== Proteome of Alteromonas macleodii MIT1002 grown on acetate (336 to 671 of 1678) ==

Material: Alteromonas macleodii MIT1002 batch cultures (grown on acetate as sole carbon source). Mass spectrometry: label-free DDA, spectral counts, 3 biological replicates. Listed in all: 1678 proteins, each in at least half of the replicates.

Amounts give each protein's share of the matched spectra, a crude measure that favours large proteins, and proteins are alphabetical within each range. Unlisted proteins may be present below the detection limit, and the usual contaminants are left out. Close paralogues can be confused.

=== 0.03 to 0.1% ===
DNA polymerase III (VTP49999.1); DNA gyrase subunit B (VTP50001.1); Cytochrome c553 (VTP50009.1); DUF885 familyt (VTP50037.1); M28 family (VTP50039.1); Group 4 capsule polysaccharide lipoprotein gfcB (VTP50044.1); Capsule biosynthesis GfcC (VTP50045.1); LSU ribosomal protein L28P (VTP50047.1); LSU ribosomal protein L33P (VTP50048.1); 2-amino-3-ketobutyrate coenzyme A ligase (VTP50056.1); L-threonine 3-dehydrogenase (VTP50057.1); Cytochrome c5 (VTP50066.1); hydroxymethylbilane synthase (VTP50093.1); reactive intermediate/imine deaminase (VTP50100.1).
Peroxiredoxin (VTP50104.1); multidrug efflux pump (VTP50126.1); excinuclease ABC subunit A (VTP50170.1); hypothetical protein MIT1002_00183 (VTP50174.1); single-strand binding protein (VTP50182.1); rod shape-determining protein MreB (VTP50211.1); microcin-processing peptidase 1. Unknown type peptidase. MEROPS family U62 (VTP50221.1); beta-galactosidase (VTP50223.1); two component transcriptional regulator (VTP50224.1); Cu+-exporting ATPase (VTP50274.1); diguanylate cyclase (GGDEF) domain-containing protein (VTP50344.1); branched chain amino acid aminotransferase apoenzyme (VTP50362.1); aconitase (VTP50365.1); CPA1 family (VTP50381.1).
formyltetrahydrofolate deformylase (VTP50389.1); penicillin-binding protein 1B (VTP50394.1); hypothetical protein MIT1002_00412 (VTP50397.1); 1-aminomutase (VTP50407.1); Hpt sensor hybrid histidine kinase (VTP50415.1); DNA topoisomerase IV subunit A (VTP50416.1); type IV pilus assembly protein PilQ (VTP50434.1); NAD-dependent malic enzyme (VTP50440.1); ornithine carbamoyltransferase (VTP50454.1); phosphatidylserine decarboxylase (VTP50479.1); Outer membrane receptor proteins (VTP50482.1); acetolactate synthase (VTP50487.1); porphobilinogen synthase (VTP50495.1); ATP-dependent RNA helicase RhlB (VTP50498.1).
thioredoxin (VTP50499.1); amidohydrolase (VTP50501.1); 5-(carboxyamino)imidazole ribonucleotide synthase (VTP50505.1); thioredoxin (VTP50511.1); aldehyde dehydrogenase (NAD+) (VTP50516.1); Xaa-Pro dipeptidase Metallo peptidase. MEROPS family M24B (VTP50556.1); nickel superoxide dismutase (VTP50600.1); PhoH-like ATPase (VTP50640.1); iron complex outermembrane recepter protein (VTP50664.1); SulP family (VTP50676.1); methyl-accepting chemotaxis sensory transducer with Pas/Pac sensor (VTP50686.1); thiol:disulfide interchange protein DsbA (VTP50693.1); vitamin B12 transporter (VTP50695.1); hypothetical protein MIT1002_00731 (VTP50709.1).
signal transduction histidine kinase (VTP50728.1); ubiquinol-cytochrome c reductase cytochrome b subunit (VTP50793.1); RNA polymerase-associated protein (VTP50795.1); lipopolysaccharide export system ATP-binding protein (VTP50806.1); phospholipid/cholesterol/gamma-HCH transport system ATP-binding protein (VTP50812.1); DegS peptidase. Serine peptidase. MEROPS family S01B (VTP50819.1); methionine adenosyltransferase (VTP50837.1); phosphoglycerate kinase (VTP50840.1); CreA protein (VTP50883.1); hypothetical protein MIT1002_00911 (VTP50888.1); Outer membrane protein beta-barrel domain-containing protein (VTP50893.1); ATP-dependent RNA helicase SrmB (VTP50917.1); 3-isopropylmalate dehydratase (VTP50922.1); recombination protein RecA (VTP50931.1).
sodium transport system ATP-binding protein (VTP50932.1); phospholipid-binding lipoprotein MlaA (VTP50945.1); UDP-galactose 4-epimerase (VTP50946.1); hypothetical protein MIT1002_00977 (VTP50953.1); UDP-glucose pyrophosphorylase (VTP50957.1); isocitrate dehydrogenase (NAD+) (VTP50959.1); Protein of unknown function (DUF3192) (VTP50967.1); uridylate kinase (VTP50981.1); ribosome recycling factor (VTP50982.1); DNA polymerase III (VTP50993.1); acetyl-CoA carboxylase carboxyltransferase subunit alpha (VTP50994.1); CheW protein (VTP51084.1); 5-methyltetrahydrofolate--homocysteine methyltransferase (VTP51087.1); methionine synthase (B12-dependent) (VTP51088.1).
cationic peptide transport system substrate-binding protein (VTP51112.1); outer membrane transport energization protein ExbB (VTP51135.1); outer membrane transport energization protein ExbD (VTP51136.1); glutamate-cysteine ligase (VTP51190.1); Fe-Mn family (VTP51202.1); peroxiredoxin (alkyl hydroperoxide reductase subunit C) (VTP51209.1); PAS domain S-box-containing protein/diguanylate cyclase (GGDEF) domain-containing protein (VTP51255.1); CBS pair (VTP51262.1); signal recognition particle subunit FFH/SRP54 (srp54) (VTP51266.1); 3-deoxy-D-arabinoheptulosonate-7-phosphate synthase (VTP51302.1); aspartyl-tRNA synthetase (VTP51332.1); Cell division and transport-associated protein TolQ (VTP51344.1); hypothetical protein MIT1002_01346 (VTP51358.1); Phosphate-selective porin (VTP51364.1).
Multidrug efflux pump subunit AcrB (VTP51394.1); MFP subunit (VTP51396.1); hypothetical protein MIT1002_01367 (VTP51400.1); paraquat-inducible protein B (VTP51402.1); asparaginyl-tRNA synthetase (VTP51408.1); glutamyl-tRNA synthetase (VTP51462.1); indole-3-glycerol phosphate synthase (VTP51502.1); molecular chaperone DnaJ (VTP51564.1); propionyl-CoA synthetase (VTP51574.1); carbamoyl-phosphate synthase small subunit (VTP51580.1); hypothetical protein MIT1002_01469 (VTP51586.1); phosphate starvation-inducible protein PhoH (VTP51606.1); hypothetical protein MIT1002_01508 (VTP51648.1); bacterial peptide chain release factor 1 (bRF-1) (VTP51658.1).
phosphoglucomutase (VTP51698.1); UPF0145 family (VTP51710.1); succinyldiaminopimelate desuccinylase (VTP51720.1); 2-dioxygenase (VTP51738.1); diguanylate cyclase (GGDEF) domain-containing protein (VTP51746.1); Multidrug efflux pump subunit AcrB (VTP51750.1); MFP subunit (VTP51752.1); (S)-ureidoglycine-glyoxylate aminotransferase (VTP51813.1); Ser-tRNA(Thr) hydrolase /threonyl-tRNA synthetase (VTP51835.1); LSU ribosomal protein L20P (VTP51841.1); diguanylate cyclase/phosphodiesterase (VTP51866.1); colanic acid/amylovoran biosynthesis glycosyltransferase (VTP51881.1); Glycosyltransferase involved in cell wall bisynthesis (VTP51893.1); Dolichyl-phosphate-mannose-protein mannosyltransferase (VTP51895.1).
penicillin amidase (VTP51912.1); VTP51918.1; hypothetical protein MIT1002_01649 (VTP51926.1); 3-methylcrotonoyl-CoA carboxylase (VTP51960.1); methylglutaconyl-CoA hydratase (VTP51962.1); acetyl-CoA C-acetyltransferase (VTP51971.1); succinylarginine dihydrolase (VTP52030.1); 3-oxoacyl-[acyl-carrier-protein] synthase III (VTP52084.1); [Acyl-carrier-protein] S-malonyltransferase (VTP52086.1); 3-oxoacyl-[acyl-carrier-protein] synthase II (VTP52092.1); SSU ribosomal protein S15P (VTP52164.1); iron complex outermembrane recepter protein (VTP52186.1); C-terminal processing protease CtpA/Prc (VTP52197.1); thioredoxin reductase (NADPH) (VTP52288.1).
Nitroreductase (VTP52296.1); penicillin-binding protein 6. Serine peptidase. MEROPS family S11 (VTP52308.1); AAA domain-containing protein (VTP52396.1); hypothetical protein MIT1002_01900 (VTP52410.1); lipoprotein NlpI (VTP52448.1); ATP-binding cassette (VTP52464.1); phosphomannomutase (VTP52490.1); succinate dehydrogenase subunit D (VTP52500.1); iron complex outermembrane recepter protein (VTP52514.1); Glycosidase (VTP52534.1); glutaminyl-tRNA synthetase (VTP52538.1); inner membrane peptidase. Serine peptidase. MEROPS family S49 (VTP52548.1); hypothetical protein MIT1002_01978 (VTP52566.1); Predicted metalloprotease (VTP52582.1).
hypothetical protein MIT1002_01997 (VTP52604.1); LysR family (VTP52620.1); 2-oxoisovalerate dehydrogenase E1 component beta subunit (VTP52636.1); 2-oxoisovalerate dehydrogenase E2 component (dihydrolipoyl transacylase) (VTP52638.1); aminopeptidase N (VTP52664.1); hypothetical protein MIT1002_02033 (VTP52674.1); dihydroorotate oxidase A (VTP52678.1); Protein of unknown function (DUF3466) (VTP52686.1); 3-hydroxydecanoyl-[acyl-carrier-protein] dehydratase (VTP52690.1); Protein of unknown function (DUF1329) (VTP52772.1); hypothetical protein MIT1002_02083 (VTP52774.1); thiol peroxidase (atypical 2-Cys peroxiredoxin) (VTP52902.1); Protein of unknown function (DUF3360) (VTP52928.1); seryl-tRNA synthetase (VTP52948.1).
Lipopolysaccharide biosynthesis regulator YciM (VTP52966.1); 3-phosphoshikimate 1-carboxyvinyltransferase (VTP52978.1); 3-demethylubiquinone-9 3-methyltransferase (VTP52984.1); ribonucleoside-diphosphate reductase class Ia alpha subunit (VTP52986.1); ribonucleoside-diphosphate reductase class Ia beta subunit (VTP52988.1); phosphoribosylaminoimidazole-succinocarboxamide synthase (VTP53006.1); dihydrodipicolinate synthase (VTP53010.1); hypothetical protein MIT1002_02218 (VTP53032.1); gamma-glutamyltransferase 1 Threonine peptidase. MEROPS family T03 (VTP53111.1); FMN-dependent NADH-azoreductase (VTP53121.1); cystathionine gamma-synthase (VTP53125.1); Peptidase S46 (VTP53133.1); prolyl oligopeptidase Serine peptidase. MEROPS family S09A (VTP53157.1); electron transfer flavoprotein beta subunit (VTP53167.1).
methyl-accepting chemotaxis protein (VTP53179.1); alanine-synthesizing transaminase (VTP53205.1); Outer membrane receptor proteins (VTP53231.1); protein of unknown function (DUF5117) (VTP53275.1); TonB-dependent Receptor Plug Domain (VTP53293.1); His Kinase A (phospho-acceptor) domain-containing protein (VTP53349.1); Murein tripeptide amidase MpaA (VTP53379.1); 6-phosphogluconate dehydrogenase (decarboxylating) (VTP53387.1); VTP53391.1; 6-phosphogluconate dehydratase (VTP53403.1); pyruvate kinase (VTP53411.1); TonB-dependent receptor (VTP53485.1); Aminopeptidase N (VTP53500.1); catalase (VTP53520.1).
peptidyl-prolyl cis-trans isomerase B (cyclophilin B) (VTP53592.1); amidophosphoribosyltransferase (VTP53633.1); acetyl-CoA carboxylase carboxyltransferase subunit alpha (VTP53637.1); aspartate semialdehyde dehydrogenase (VTP53640.1); NhaB family (VTP53729.1); long-chain acyl-CoA synthetase (VTP53745.1); outer membrane lipoprotein (VTP53749.1); ATP phosphoribosyltransferase (homohexameric) (VTP53831.1); imidazoleglycerol-phosphate dehydratase (VTP53837.1); zinc protease (VTP53851.1); putative PEP-CTERM system TPR-repeat lipoprotein (VTP53899.1); ATP-dependent Clp protease ATP-binding subunit ClpB (VTP53911.1); Beta-barrel assembly machine subunit BamD (VTP53917.1); chemotaxis protein MotA (VTP53937.1).
1-deoxy-D-xylulose-5-phosphate synthase (VTP53943.1); 4-dihydroxy-2-butanone 4-phosphate synthase (VTP53953.1); ATP-binding cassette protein (VTP53965.1); DNA-binding protein HU-beta (VTP54068.1); ATP-dependent proteinase. Serine peptidase. MEROPS family S16 (VTP54070.1); ATP-dependent Clp protease proteolytic subunit ClpP (VTP54076.1); phospholipase A1 (VTP54090.1); 4-hydroxy-3-methylbut-2-en-1-yl diphosphate synthase (VTP54116.1); cytoskeleton protein RodZ (VTP54118.1); type IV pilus assembly protein PilF (VTP54120.1); Iron-regulated ABC transporter ATPase subunit SufC (VTP54137.1); Iron-regulated ABC transporter membrane component SufB (VTP54139.1); myo-inositol-1(or 4)-monophosphatase (VTP54153.1); protein translocase subunit yajC (VTP54163.1).
tRNA-guanine transglycosylase (VTP54165.1); phage shock protein A (PspA) family protein (VTP54173.1); LysR family (VTP54203.1); Tat (twin-arginine translocation) pathway signal sequence (VTP54215.1); hypothetical protein MIT1002_02848 (VTP54235.1); Sulfotransferase family protein (VTP54259.1); hypothetical protein MIT1002_02865 (VTP54269.1); 6-mannosyltransferase (VTP54275.1); PEP-CTERM locus subfamily (VTP54279.1); polysaccharide export outer membrane protein (VTP54283.1); KDO2-lipid IV(A) lauroyltransferase (VTP54302.1); Acyl-CoA dehydrogenase (VTP54310.1); iron complex outermembrane recepter protein (VTP54320.1); arginine decarboxylase (VTP54344.1).
enoyl-CoA hydratase (VTP54350.1); peptide/nickel transport system substrate-binding protein (VTP54408.1); hypothetical protein MIT1002_02951 (VTP54442.1); CubicO group peptidase (VTP54478.1); Inosine-uridine nucleoside N-ribohydrolase (VTP54515.1); hypothetical protein MIT1002_02997 (VTP54531.1); AmpE protein (VTP54547.1); type IV pilus assembly protein PilA (VTP54555.1); cell division protein FtsZ (VTP54577.1); peptidoglycan synthetase FtsI (VTP54598.1); membrane dipeptidase (VTP54610.1); beta-ketodecanoyl-[acyl-carrier-protein] synthase (VTP54636.1); DUF885 familyt (VTP54670.1); homoserine kinase (VTP54706.1).
carboxynorspermidine dehydrogenase (VTP54754.1); carboxynorspermidine decarboxylase (VTP54756.1); hypothetical protein MIT1002_03114 (VTP54764.1); methylisocitrate lyase (VTP54789.1); PAS/PAC sensor hybrid histidine kinase (VTP54797.1); tyrosyl-tRNA synthetase (VTP54823.1); cystathione beta-lyase (VTP54879.1); Signal transduction histidine kinase (VTP54909.1); lipopolysaccharide export system permease protein (VTP54917.1); hypothetical protein MIT1002_03267 (VTP55050.1); Xaa-Pro aminopeptidase (VTP55062.1); adenosylhomocysteinase (VTP55064.1); curli production assembly/transport component CsgG (VTP55181.1); Mechanosensitive ion channel (VTP55201.1).
fatty-acyl-CoA synthase (VTP55235.1); NAD(P) transhydrogenase (VTP55251.1); response regulator receiver modulated diguanylate cyclase/phosphodiesterase (VTP55257.1); hypothetical protein MIT1002_03402 (VTP55309.1); Outer membrane protein OmpA (VTP55331.1); S-formylglutathione hydrolase (VTP55343.1); 1-acyl-sn-glycerol-3-phosphate acyltransferases (VTP55345.1); hypothetical protein MIT1002_03430 (VTP55365.1); outer membrane transport energization protein ExbD (VTP55373.1); Cellulose synthase operon protein C C-terminus (BCSC_C) (VTP55377.1); cellulose synthase subunit (VTP55381.1); Na+-transporting NADH:ubiquinone oxidoreductase subunit B (VTP55479.1); enoyl-[acyl-carrier protein] reductase / trans-2-enoyl-CoA reductase (NAD+) (VTP55483.1); hypothetical protein MIT1002_03497 (VTP55499.1).
Isopenicillin N synthase (VTP55505.1); hypothetical protein MIT1002_03512 (VTP55529.1); methyl-accepting chemotaxis protein (VTP55580.1); Outer membrane protein TolC (VTP55592.1); Multidrug resistance efflux pump (VTP55594.1); ABC-type multidrug transport system (VTP55596.1); UDPglucose 6-dehydrogenase (VTP55604.1); 5-epimerase (VTP55610.1); Glucose-1-phosphate thymidylyltransferase (VTP55612.1); Sulfotransferase family protein (VTP55616.1); Protein of unknown function (DUF563) (VTP55620.1); GT2 family (VTP55626.1); Glycosyltransferase involved in cell wall bisynthesis (VTP55628.1); GT2 family (VTP55652.1).
Bacteriophytochrome (light-regulated signal transduction histidine kinase) (VTP55728.1); 2-octaprenylphenol hydroxylase (VTP55746.1); 4-benzoquinol methylase (VTP55750.1); Imidazolonepropionase (VTP55772.1); MotA/TolQ/ExbB proton channel family protein (VTP55805.1); von Willebrand factor type A domain-containing protein (VTP55807.1); ATP-dependent HslUV protease ATP-binding subunit HslU (VTP55827.1); LSU ribosomal protein L31P (VTP55841.1); aminopeptidase B. Metallo peptidase. MEROPS family M17 (VTP55885.1); carbon starvation protein (VTP55925.1); Uncharacterized conserved protein (VTP55929.1); SSU ribosomal protein S12P (VTP55970.1); transcription antitermination protein nusG (VTP55988.1); small conductance mechanosensitive channel (VTP56014.1).
agmatine deiminase (VTP56026.1); succinate semialdehyde dehydrogenase (VTP56064.1); RNA-binding protein Hfq (VTP56082.1); NAD(P)H-hydrate epimerase (VTP56092.1); 5'-nucleotidase (VTP56230.1); hypothetical protein MIT1002_03866 (VTP56238.1); Signal transduction histidine kinase (VTP56292.1); diguanylate cyclase (VTP56306.1); Uncharacterized conserved protein (VTP56338.1); chaperonin GroES (VTP56378.1); phosphoribosylamine--glycine ligase (VTP56428.1); type II secretion system protein C (GspC) (VTP56456.1); type II secretion system protein F (GspF) (VTP56462.1); general secretion pathway protein L (VTP56474.1).
glucans biosynthesis protein (VTP56498.1); Protein of unknown function (DUF3014) (VTP56630.1); Imidazolonepropionase (VTP56634.1); orotate phosphoribosyltransferase (VTP56644.1); hypothetical protein MIT1002_04074 (VTP56652.1); hypothetical protein MIT1002_04088 (VTP56680.1); hypothetical protein MIT1002_04089 (VTP56682.1); TonB-dependent receptor (VTP56704.1); Outer membrane protein OmpA (VTP56716.1); ATP synthase F1 subcomplex delta subunit (VTP56736.1); ATP synthase F0 subcomplex A subunit (VTP56742.1); protein of unknown function (DUF1259) (VTP58112.1); PAS domain S-box-containing protein (VTP58120.1); Methyl-accepting chemotaxis protein (MCP) signalling domain-containing protein (VTP58127.1).